== Callithrix jacchus Uncharacterized protein (AGA) ==

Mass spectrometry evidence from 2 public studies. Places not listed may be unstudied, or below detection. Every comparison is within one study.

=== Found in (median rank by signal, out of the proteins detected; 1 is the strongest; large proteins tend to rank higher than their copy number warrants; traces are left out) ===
testis | no. 140 of 2500 (1 study)
testicular peritubular cells | no. 780 of 2200 (1 study)

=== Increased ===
bleomycin (25 µg/ml, 24 h, analysed after 10 days) vs DMSO vehicle, in immortalized marmoset testicular peritubular cells (iMKTPC) in culture: 2.2× (n=4)